**PP_0188 (Uroporphyrin-III C-methyltransferase, putative) in Pseudomonas putida [Q88RE3]**

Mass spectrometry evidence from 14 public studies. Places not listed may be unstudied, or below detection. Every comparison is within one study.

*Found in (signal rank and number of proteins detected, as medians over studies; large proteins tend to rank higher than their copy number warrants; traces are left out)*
- cultured cells  #500 of 2000 (14 studies, middle half 370 to 640)

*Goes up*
- acetate vs glucose as carbon source — Pseudomonas putida KT2440 wild-type strain cultures — 1.6-fold (n=3)

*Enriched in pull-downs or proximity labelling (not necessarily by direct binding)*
- PQQ2 probe vs native PQQ — Pseudomonas putida KT2440 cells labeled in situ and enriched on streptavidin — 16-fold (n=4)
- PQQ4 probe vs native PQQ — Pseudomonas putida KT2440 cells labeled in situ and enriched on streptavidin — 9.7-fold (n=4)